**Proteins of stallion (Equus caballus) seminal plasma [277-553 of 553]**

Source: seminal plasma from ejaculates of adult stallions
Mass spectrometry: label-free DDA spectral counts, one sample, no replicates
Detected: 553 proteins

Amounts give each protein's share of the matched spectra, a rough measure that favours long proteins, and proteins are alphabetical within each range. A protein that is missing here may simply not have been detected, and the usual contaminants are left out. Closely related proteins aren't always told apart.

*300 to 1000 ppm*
Cystatin domain-containing protein (A0A3Q2GXZ5); NTR domain-containing protein (A0A3Q2H1I2); Disintegrin and metalloproteinase domain-containing protein 20-like (A0A3Q2HAU9); Beta-defensin (A0A3Q2HBB8); Prostate and testis expressed 2 (A0A3Q2HFM4); Hsc70-interacting protein-like protein (A0A3Q2HLY5); Profilin (A0A3Q2HRV7); Cystatin domain-containing protein (A0A3Q2HYM8); Jacalin-type lectin domain-containing protein (A0A3Q2IKN8); Eppin (A0A3Q2L4H4); Keratin, type I cytoskeletal 19 (A0A3Q2L5E0); Beta-defensin (A0A3Q2LRA9); Mucin 4, cell surface associated (A0A5F5PJL2); glutathione transferase (A0A5F5PNV1); Protein S100-A8 (A0A9L0R7M6); Aminopeptidase (A0A9L0RFD4); Histone H4 (A0A9L0RSJ9); Copper transport protein ATOX1 (A0A9L0RWE3); Peroxiredoxin-5 (A0A9L0TGT9); Lactosylceramide 4-alpha-galactosyltransferase (A4GALT); Acrosin (ACR); ADAM metallopeptidase domain 18 (ADAM18); ADP-dependent glucokinase (ADPGK).
Adipocyte enhancer-binding protein 1 (AEBP1); Alpha-2-HS-glycoprotein (AHSG); A-kinase anchoring protein 12 (AKAP12); Aldo-keto reductase family 1 member A1 (AKR1A1); 4-trimethylaminobutyraldehyde dehydrogenase (ALDH9A1); Annexin (ANXA11); Annexin (ANXA3); Annexin (ANXA7); AP complex subunit beta (AP1B1); ARF GTPase 1 (ARF1); Rho GDP-dissociation inhibitor 1 (ARHGDIA); Isoaspartyl peptidase/L-asparaginase (ASRGL1); H(+)-transporting two-sector ATPase (ATP5F1B); Vacuolar proton pump subunit B (ATP6V1B2); Beta-1,4-galactosyltransferase (B4GALT3); Beta-1,4-glucuronyltransferase 1 (B4GAT1); B-box and SPRY domain containing (BSPRY); Adenylyl cyclase-associated protein (CAP1); Chaperonin containing TCP1 subunit 6A (CCT6A); Tetraspanin (CD9); Complement factor B (CFB); Complement factor I (CFI); Cofilin 1 (CFL1).
Glycoprotein hormones alpha chain (CGA); Charged multivesicular body protein 4B (CHMP4B); Chloride intracellular channel protein 1 (CLIC1); Clathrin heavy chain (CLTC); UMP-CMP kinase (CMPK1); CKLF like MARVEL transmembrane domain containing 2 (CMTM2); Cytosolic non-specific dipeptidase (CNDP2); Collagen alpha-1(XVIII) chain (COL18A1); Serine/threonine-protein phosphatase CPPED1 (CPPED1); protein disulfide-isomerase (CRELD2); Cysteine rich secretory protein 2 (CRISP2); Pentraxin family member (CRP); Quinone oxidoreductase (CRYZ); Cathepsin B (CTSB); Cullin-3 (CUL3); Dystroglycan 1 (DAG1); Protocadherin-16 (DCHS1); Epithelial discoidin domain-containing receptor 1 (DDR1); D-dopachrome decarboxylase (DDT); Beta-defensin (DEFB116); Beta-defensin (DEFB128); Defensin beta 129 (DEFB129); Deoxyribonuclease-2-alpha (DNASE2).
Desmocollin 2 (DSC2); Desmocollin 3 (DSC3); Dynein light chain LC8-type 2 (DYNLL2); Elongation factor 2 (EEF2); EGF-containing fibulin-like extracellular matrix protein 2 (EFEMP2); Receptor protein-tyrosine kinase (EGFR); Endoplasmic reticulum resident protein 44 (ERP44); Beta/alpha-defensin C-terminal domain-containing protein (F6V4F0); Adenosylhomocysteinase (F6VIG9); Uncharacterized protein (F7DKI9); Fatty acid binding protein 5 (FABP5); Fructose-1,6-bisphosphatase 1 (FBP1); Filamin B (FLNB); Folate receptor alpha (FOLR3); Ferritin heavy chain (FTH1); Ferritin light chain (FTL); Alpha-L-fucosidase (FUCA1); Tissue alpha-L-fucosidase (FUCA2); Frizzled class receptor 7 (FZD7); Golgi apparatus protein 1 (GLG1); Glyoxalase domain-containing protein 4 (GLOD4); G protein subunit alpha 13 (GNA13); Guanine nucleotide-binding protein G(i) subunit alpha-2 (GNAI2).
G protein subunit beta 2 (GNB2); Golgi membrane protein 1 (GOLM1); Aspartate aminotransferase, cytoplasmic (GOT1); Glycosylphosphatidylinositol anchored high density lipoprotein binding protein 1 (GPIHBP1); Glutathione peroxidase (GPX3); Glutathione peroxidase (GPX4); Progranulin (GRN); Histone H2A (H2AC19); Histone H2B (H2AC8); Hypoxanthine phosphoribosyltransferase (HPRT1); Hemopexin (HPX); Heat shock protein family A (Hsp70) member 1B (HSPA1B); Iduronate 2-sulfatase (IDS); Gamma-interferon-inducible lysosomal thiol reductase (IFI30); Immunoglobulin superfamily member 5 (IGSF5); IQ motif containing GTPase activating protein 2 (IQGAP2); Guanine nucleotide-binding protein G(s) subunit alpha (K9K222); Proteasome subunit beta (K9K2G9); Proteasome subunit alpha type (K9K3F3); Phosphatidylethanolamine-binding protein 1 (K9K3S0); Alpha-1,6-mannosyl-glycoprotein 2-beta-N-acetylglucosaminyltransferase (K9KG02); Lysosome-associated membrane glycoprotein 2 (LAMP2); Lipocalin 9 (LCN9).
L-lactate dehydrogenase (LDHA); Galectin 1 (LGALS1); Galectin (LGALS3); Hormone-sensitive lipase (LIPE); glutathione transferase (LOC100053249); Lipocalin/cytosolic fatty-acid binding domain-containing protein (LOC100053653); Glutathione S-transferase (LOC100069318); Beta-defensin-like domain-containing protein (LOC100629426); Lipid-binding serum glycoprotein N-terminal domain-containing protein (LOC106782421); WAP domain-containing protein (LOC111769911); FAM3 metabolism regulating signaling molecule C (LOC111771937); Tetraspanin-1 (LURAP1); LY6/PLAUR domain containing 4 (LYPD4); Maestro heat like repeat family member 1 (MROH1); Maestro heat like repeat family member 2B (MROH2B); Mucin-1 (MUC1); Mucin 15, cell surface associated (MUC15); Na(+)/H(+) exchange regulatory cofactor NHE-RF (NHERF1); Nuclear transport factor 2 (NUTF2); 5-oxoprolinase, ATP-hydrolysing (OPLAH); Protein-L-isoaspartate(D-aspartate) O-methyltransferase (PCMT1); Programmed cell death protein 5 (PDCD5); Protein disulfide-isomerase A6 (PDIA6).
Na(+)/H(+) exchange regulatory cofactor NHE-RF3 (PDZK1); ATP-dependent 6-phosphofructokinase (PFKP); Phosphoglucomutase-1 (PGM1); Glycerol-3-phosphate phosphatase (PGP); Phospholipase B-like (PLBD2); Phospholipase (PLD1); Plasminogen (PLG); Procollagen-lysine,2-oxoglutarate 5-dioxygenase 1 (PLOD1); inorganic diphosphatase (PPA1); Peptidyl-prolyl cis-trans isomerase (PPIA); Palmitoyl-protein thioesterase 1 (PPT1); Peroxiredoxin-1 (PRDX1); Peroxiredoxin-2 (PRDX2); cAMP-dependent protein kinase catalytic subunit alpha (PRKACA); Glucosidase 2 subunit beta (PRKCSH); Proteasome subunit alpha type (PSMA3); Proteasome subunit alpha type (PSMA4); Proteasome subunit alpha type (PSMA5); Proteasome subunit alpha type (PSMA8); Proteasome subunit beta (PSMB2); Proteasome subunit beta (PSMB4); Proteasome subunit beta (PSMB5); Proteasome 26S subunit, ATPase 4 (PSMC4).
26S proteasome regulatory subunit 10B (PSMC6); 26S proteasome non-ATPase regulatory subunit 11 (PSMD11); 26S proteasome non-ATPase regulatory subunit 13 (PSMD13); 26S proteasome non-ATPase regulatory subunit 2 (PSMD2); Alpha-1,4 glucan phosphorylase (PYGB); small monomeric GTPase (RAB1A); RAB2A, member RAS onco family (RAB2A); small monomeric GTPase (RAB5B); small monomeric GTPase (RAC1); small monomeric GTPase (RAC3); GTP-binding nuclear protein Ran (RAN); small monomeric GTPase (RAP1A); Retinoic acid receptor responder 1 (RARRES1); Ras homolog family member A (RHOA); Inactive ribonuclease-like protein 10 (RNASE10); Inactive ribonuclease-like protein 10 (RNASE12); Inactive ribonuclease-like protein 9 (RNASE9); Rhophilin associated tail protein 1 (ROPN1); Tyrosine-protein kinase receptor (ROS1); Protein S100 (S100A11); Syndecan binding protein (SDCBP); Semaphorin-7A (SEMA7A); Endophilin-B1 (SH3GLB1).
Nucleotide exchange factor SIL1 (SIL1); Choline transporter-like protein (SLC44A4); Hyaluronidase (SPAM1); Sperm equatorial segment protein 1 (SPESP1); Type 2 lactosamine alpha-2,3-sialyltransferase (ST3GAL6); Syntaxin binding protein 2 (STXBP2); Synaptophysin like 1 (SYPL1); Transaldolase (TALDO1); Testis expressed 101 (TEX101); Transmembrane 4 L six family member 1 (TM4SF1); Translin (TSN); Tubulin beta chain (TUBB2A); Ubiquitin-like modifier-activating enzyme 1 (UBA1); UDP-glucose ceramide glucosyltransferase-like 1 (UGGT1); UTP--glucose-1-phosphate uridylyltransferase (UGP2); Vitelline membrane outer layer protein 1 homolog (VMO1); Vanin 2 (VNN1); WD repeat-containing protein 1 (WDR1); WAP four-disulfide core domain 8 (WFDC8); Xaa-Pro aminopeptidase 1 (XPNPEP1); Tyrosine 3-monooxygenase/tryptophan 5-monooxygenase activation protein beta (YWHAB); Tyrosine 3-monooxygenase/tryptophan 5-monooxygenase activation protein gamma (YWHAG); 14-3-3 protein theta (YWHAQ).
Zona pellucida binding protein (ZPBP).

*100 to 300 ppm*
Lipocalin/cytosolic fatty-acid binding domain-containing protein (A0A3Q2I444); Jacalin-type lectin domain-containing protein (A0A3Q2I8J7); Dynein light chain (A0A9L0RNR2); EF-hand domain-containing protein (A0A9L0RYF4); Actin, cytoplasmic 1 (A0A9L0S0G6); Cytoplasmic aconitate hydratase (ACO1); ADAM metallopeptidase domain 28 (ADAM28); Alcohol dehydrogenase class-3 (ADH5); Aldo-keto reductase family 1 member C23 (AKR1C23); Beta-1,4-galactosyltransferase (B4GALT1); TNF receptor associated factor 2 (C8G); Calcium binding protein 39 (CAB39); Calumenin (CALU); Monocyte differentiation antigen CD14 (CD14).
Calmin (CLMN); Cellular repressor of E1A stimulateds 1 (CREG1); Cartilage acidic protein 1 (CRTAC1); Acyl-CoA-binding protein (DBI); Dehydrogenase/reductase SDR family member 11 (DHRS11); Epididymal protein 13 (EDDM13); Ectonucleoside triphosphate diphosphohydrolase 5 (ENTPD6); S-formylglutathione hydrolase (ESD); Junctional adhesion molecule A (F11R); Fibulin-7 (FBLN7); Four and a half LIM domains protein 1 (FHL1); Polypeptide N-acetylgalactosaminyltransferase (GALNT1); Polypeptide N-acetylgalactosaminyltransferase (GALNT10); glutamine--fructose-6-phosphate transaminase (isomerizing) (GFPT1).
78 kDa glucose-regulated protein (GRP78); Histone H3 (H3-3B); Hydroxyacylglutathione hydrolase, mitochondrial (HAGH); hexokinase (HK1); Heat shock protein HSP 90-beta (HSP90AB1); Heat shock 70 kDa protein 13 (HSPA13); Aldo-keto reductase family 1 member B1 (K9K208); T-complex protein 1 subunit zeta-like protein (K9KAZ4); Lipocalin 8 (LCN8); Transport and Golgi organization protein 1 homolog (LOC100055507); Lipocalin/cytosolic fatty-acid binding domain-containing protein (LOC100056127); Membrane cofactor protein (LOC100057500); BPI fold-containing family A member 1 (LOC100068890); Ig-like domain-containing protein (LOC100069277).
14 kDa phosphohistidine phosphatase (MAMDC4); Macrophage migration inhibitory factor (MIF); Myosin light polypeptide 6 (MYL6); NAD(P)H-hydrate epimerase (NAXE); Niban apoptosis regulator 1 (NIBAN1); Protein disulfide-isomerase (PDIA4); Pyridoxal kinase (PDXK); Phosphoglycerate mutase (PGAM1); D-3-phosphoglycerate dehydrogenase (PHGDH); Plexin-B2 (PLXNB2); Proteasome subunit alpha type (PSMA2); Proteasome subunit beta (PSMB3); 26S proteasome regulatory subunit 4 (PSMC1); 26S proteasome non-ATPase regulatory subunit 7 (PSMD7).
Prostaglandin reductase 2 (PTGR2); small monomeric GTPase (RALA); small monomeric GTPase (RALB); Rho-related GTP-binding protein RhoG (RHOG); Protein XRP2 (RP2); Small ribosomal subunit protein eS25 (RPS25); Semaphorin-4B (SEMA4B); Serine peptidase inhibitor Kazal type 8 (putative) (SPINK8); Sorcin (SRI); Transgelin (TAGLN2); Metalloproteinase inhibitor 2 (TIMP2); Thioredoxin (TXN); Tryptophan--tRNA ligase, cytoplasmic (WARS1).